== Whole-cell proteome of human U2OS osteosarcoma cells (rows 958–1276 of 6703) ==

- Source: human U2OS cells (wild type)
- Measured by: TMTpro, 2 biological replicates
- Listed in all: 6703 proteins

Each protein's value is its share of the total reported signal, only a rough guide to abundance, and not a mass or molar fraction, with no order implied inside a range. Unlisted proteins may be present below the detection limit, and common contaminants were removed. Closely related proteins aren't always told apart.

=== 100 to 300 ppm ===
- AASDHPPT
- ACOT7
- ACOT9
- ACSL3
- ACTR2
- ADSS2
- AMIGO2
- ANO10
- ANP32B
- ANXA3
- AP2A2
- AP3D1
- AQR
- ARFGAP1
- ARFGEF1
- ARHGAP5
- ARHGEF1
- ARHGEF2
- ARPC3
- ASS1
- ATAD2
- ATP5PO
- ATP6V1C1
- ATXN2L
- BAG6
- BCLAF1
- BOP1
- BPTF
- BTAF1
- BYSL
- CAPZA1
- CD9
- CDC37
- CDC42BPB
- CEP170
- CHD1L
- CHORDC1
- CLIP1
- CLPX
- CLUH
- CNN1
- CORO1B
- CPS1
- CPSF2
- CPSF3
- CRK
- CRMP1
- CSK
- CTNNB1
- CTTNBP2NL
- CWF19L1
- CYCS
- CYP51A1
- CYRIB
- DAG1
- DDB2
- DDX23
- DDX24
- DDX52
- DDX6
- DECR1
- DEK
- DHX38
- DHX57
- DIDO1
- DKC1
- DNAJB1
- DNAJC2
- DNAJC3
- DNAJC8
- DNAJC9
- DNM1
- DNTTIP2
- DOCK5
- DUSP3
- DYNC1LI2
- ECHDC1
- ECI2
- EDC4
- EFHD2
- EFL1
- EIF2B3
- EIF2S2
- EIF2S3
- EIF3F
- EIF3G
- EIF4A3
- ERBIN
- ESD
- ETFB
- EXOC6B
- FAF1
- FAHD1
- FAM114A1
- FAM120A
- FAM50A
- FAM98A
- FANCD2
- FOXK1
- FTO
- GBE1
- GCC2
- GDI1
- GNG12
- GPHN
- GPI
- GRHPR
- GRSF1
- GSDMD
- GSTM3
- GSTO1
- GTF3C4
- H1-4
- H2AZ2
- HAT1
- HNRNPA3
- HSD17B12
- HSDL2
- IDH3B
- IGF2BP2
- IK
- IKBIP
- IPO4
- KDM1A
- KHDRBS3
- KIAA1217
- KIF15
- KIF23
- KIF2A
- KLC1
- LACTB
- LAP3
- LIG1
- LRRC20
- LTN1
- LUC7L3
- MAGEA1
- MAGEB2
- MAGOH
- MAN2A1
- MAP1A
- MAPRE1
- ME2
- MED23
- MMP14
- MOGS
- MPST
- MRPL12
- MRPL39
- MRPL44
- MRPS27
- MTA2
- MTCH1
- MVK
- MYEF2
- NAA15
- NAGK
- NANS
- NAPA
- NARS1
- NCBP1
- NELFB
- NEMF
- NENF
- NF1
- NIT2
- NOL11
- NOLC1
- NSDHL
- NTPCR
- NUP153
- NUP160
- NUP50
- OSBP
- OXCT1
- OXSR1
- PACSIN2
- PAFAH1B1
- PALM2AKAP2
- PALS2
- PAPOLA
- PAPSS1
- PAPSS2
- PARD3
- PC
- PCK2
- PCNP
- PDAP1
- PDHA1
- PDHB
- PDLIM4
- PFAS
- PFDN5
- PGRMC1
- PI4K2A
- PICALM
- PLCG1
- PML
- PNN
- PODXL
- POGLUT3
- POLR1E
- PON2
- PPAT
- PPFIBP1
- PPIF
- PPME1
- PPP5C
- PPWD1
- PRDX2
- PRKAR2A
- PRMT5
- PRP4K
- PRPF31
- PSMD6
- PSPC1
- PTGES2
- PTK2
- PTPA
- PTPN11
- PTPN12
- PTPRF
- PUS7
- QPRT
- RAB3GAP1
- RAP1GDS1
- RB1
- RBM39
- RCC1
- RCN2
- RFC1
- RFC5
- RIF1
- RNASEH2A
- RNF20
- RNH1
- RPL19
- RPL35
- RPL38
- RPL8
- RPLP1
- RPP30
- RPS14
- RPS15A
- RPS18
- RPS24
- RRM2
- RRM2B
- RRS1
- S100A2
- SACM1L
- SAFB
- SAMHD1
- SART1
- SCRN1
- SDCBP
- SDHB
- SEC22B
- SEC23IP
- SEC63
- SH3BP1
- SLC12A2
- SLC12A7
- SLC25A24
- SLC25A5
- SMARCA4
- SMYD5
- SNRNP70
- SNX5
- SNX8
- SPAG9
- SPECC1L
- SRRM1
- SRRM2
- STAM2
- STT3B
- SYNPO
- TATDN1
- TBCE
- TBRG4
- TEX10
- THRAP3
- THUMPD1
- TIGAR
- TK1
- TMEM43
- TNPO3
- TOM1
- TOMM34
- TOR1AIP1
- TP53RK
- TRIP11
- TSFM
- TSN
- TSPAN6
- TUBGCP3
- TWF2
- TXNDC12
- UBE2I
- UBE2K
- UBE2L3
- UBE2O
- UBTF
- UFL1
- UPP1
- USP24
- UTP4
- VASP
- VCPIP1
- VPS26A
- VPS33B
- WARS1
- WASHC5
- WDR11
- WDR43
- WDR70
- XAB2
- YKT6
- YWHAG